hldE Bifunctional protein HldE in Akkermansia muciniphila

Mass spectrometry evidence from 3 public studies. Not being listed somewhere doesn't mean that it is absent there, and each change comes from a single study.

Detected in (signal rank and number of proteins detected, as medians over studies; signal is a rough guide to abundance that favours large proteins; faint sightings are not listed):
- cultured cells; #780 of 1400 (2 studies, 630 to 930)

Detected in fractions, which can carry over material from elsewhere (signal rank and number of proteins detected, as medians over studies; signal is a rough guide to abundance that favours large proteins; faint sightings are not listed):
- cultured cells, extracellular vesicles; #330 of 1200 (1 study)

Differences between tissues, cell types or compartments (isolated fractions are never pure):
- extracellular vesicles vs EV-free supernatant, in secreted fractions of Akkermansia muciniphila culture medium: 4.1× higher (n=3)